Pseudomonas aeruginosa glpD (Glycerol-3-phosphate dehydrogenase)

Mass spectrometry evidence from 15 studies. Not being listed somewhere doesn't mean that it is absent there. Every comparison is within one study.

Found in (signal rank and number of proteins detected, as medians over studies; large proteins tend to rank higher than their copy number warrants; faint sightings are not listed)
* cultured cells (Pseudomonas aeruginosa with Pseudomonas phage WCHPA-P1) | rank 43 of 3400 (1 study)
* cultured cells (Pseudomonas aeruginosa with Pseudomonas phage phiKZ) | rank 330 of 3000 (2 studies, 300 to 360)
* cultured cells | rank 520 of 2800 (10 studies, middle half 310 to 800)
* cultured cells (Pseudomonas aeruginosa with Achromobacter xylosoxidans) | rank 420 of 840 (1 study)
* pellicle biofilm | rank 880 of 1800 (1 study)

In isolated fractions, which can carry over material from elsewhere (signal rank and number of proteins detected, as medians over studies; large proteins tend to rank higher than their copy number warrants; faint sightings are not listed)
* cultured cells, extracellular vesicles | rank 210 of 1800 (1 study)
* cultured cells, soluble fraction | rank 430 of 2200 (1 study)

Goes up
* Pseudomonas aeruginosa clinical isolate LESB58 grown in cation-adjusted Mueller-Hinton broth; carbenicillin (4 h) vs untreated 4 h control: 4.3-fold (n=4)
* Pseudomonas aeruginosa cultured in LB medium to early stationary phase; oxaborole-resistant mutant 5 vs wild type: 1.8-fold (n=4)
* Pseudomonas aeruginosa cultured in LB medium to early stationary phase; oxaborole-resistant mutant 7 vs wild type: 1.8-fold (n=4)
* Pseudomonas aeruginosa cultured in LB medium to early stationary phase; oxaborole-resistant mutant 10 vs wild type: 2.8-fold (n=4)
* Pseudomonas aeruginosa cultured in LB medium to early stationary phase; oxaborole-resistant mutant 11 vs wild type: 3-fold (n=4)
* Pseudomonas aeruginosa UCBPP-PA14 cells in MOPS minimal medium; nutrient-replete growth vs 48 h nitrogen starvation: 2.3-fold (n=4)

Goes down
* Pseudomonas aeruginosa UCBPP-PA14 cells in MOPS minimal medium; transition to carbon starvation (immediately after switch) vs 48 h nitrogen starvation: 1.9-fold (n=4)
* Pseudomonas aeruginosa UCBPP-PA14 cells in MOPS minimal medium; 24 h carbon starvation (after nitrogen starvation) vs 48 h nitrogen starvation: 8.9-fold (n=4)
* Pseudomonas aeruginosa PAO1 cells; 10 µM D3 vs DMSO: 2.2-fold (n=4)